Title: Protein Lines homolog 1 (Lins1) in Mus musculus

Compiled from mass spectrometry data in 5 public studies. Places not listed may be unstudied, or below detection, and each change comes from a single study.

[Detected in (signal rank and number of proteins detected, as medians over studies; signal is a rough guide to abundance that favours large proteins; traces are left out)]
* primary neurons  #5100 of 9200 (1 study)
* posterior presomitic mesoderm  #5200 of 7800 (1 study)
* somites  #5200 of 7800 (1 study)
* embryonic fibroblasts  #6100 of 9000 (1 study)

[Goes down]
* IL-4 and IL-33 vs untreated [cultured primary mouse mast cells]: 1.7x (n=4)

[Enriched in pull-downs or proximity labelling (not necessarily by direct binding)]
* APEX2-CDK3 proximity labeling vs control AAV [biotin-phenol proximity-labeled streptavidin pull-downs from AAV-infected primary mouse cortical neurons]: quantified only in APEX2-CDK3 (n=3)